# Sus scrofa EIF3A, Eukaryotic translation initiation factor 3 subunit A

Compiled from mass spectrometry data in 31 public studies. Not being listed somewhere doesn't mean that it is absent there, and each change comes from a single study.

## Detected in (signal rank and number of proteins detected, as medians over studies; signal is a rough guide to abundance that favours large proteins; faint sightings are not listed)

• endometrium — #170 of 5100 (1 study)
• anterior pituitary cells — #230 of 6400 (1 study)
• pituitary gland — #290 of 6400 (1 study)
• stomach fundus — #190 of 2400 (1 study)
• IPEC-J2 cells — #220 of 2000 (1 study)
• IPEC-J2 cells (Sus scrofa with Salmonella enterica) — #230 of 2100 (1 study)
• pancreas — #490 of 6000 (1 study)
• left ventricle — #450 of 5000 (1 study)
• left atrium — #490 of 5200 (1 study)
• stomach pylorus — #400 of 3000 (1 study)
• right atrium — #530 of 5200 (1 study)
• airway leukocytes — #370 of 2400 (1 study)
• right ventricle — #550 of 5000 (1 study)
• duodenum — #460 of 3500 (1 study)
• ileum — #460 of 3300 (1 study)
• peripheral blood mononuclear cells — #450 of 2800 (1 study)
• lung lower lobe — #480 of 3200 (1 study)
• lung upper lobe — #470 of 2900 (1 study)
• jejunum (Sus scrofa domesticus with Porcine epidemic diarrhea virus) — #320 of 1300 (1 study)
• cecum — #540 of 3500 (1 study)
• longissimus dorsi muscle — #760 of 5100 (1 study)
• distal colon — #610 of 3200 (1 study)
• artery — #510 of 2100 (1 study)
• jejunum — #410 of 1300 (1 study)
• proximal colon — #670 of 3500 (1 study)
• jejunum — #670 of 3500 (1 study)
• lung — #610 of 2800 (2 studies, 200 to 1000)
• kidney — #680 of 3300 (1 study)
• granulosa cells — #720 of 3700 (2 studies, 130 to 1300)
• lung — #800 of 4200 (2 studies, 660 to 940)
• cerebral cortex — #920 of 4600 (1 study)
• skeletal muscle — #760 of 3000 (1 study)
• caudate nucleus — #1000 of 5100 (1 study)
• vocal fold — #560 of 1600 (1 study)
• liver — #900 of 3700 (2 studies, 860 to 940)
• oocytes — #670 of 1700 (1 study)
• small intestine submucosa — #650 of 1300 (1 study)
• heart — #760 of 1400 (1 study)
• heart — #1000 of 2400 (1 study)
• breast — #1100 of 2200 (1 study)
• heart left ventricle — #1500 of 3500 (1 study)

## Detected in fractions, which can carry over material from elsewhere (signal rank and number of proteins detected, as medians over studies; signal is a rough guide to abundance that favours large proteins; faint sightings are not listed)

• liver, microsomes — #330 of 1800 (1 study)
• liver, microsomes — #470 of 1600 (1 study)

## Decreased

• blood plasma of female Yorkshire pigs depleted of abundant proteins, 36 h into the experiment | abdominal sepsis with early APRV vs sham laparotomy | 2.3× (n=4)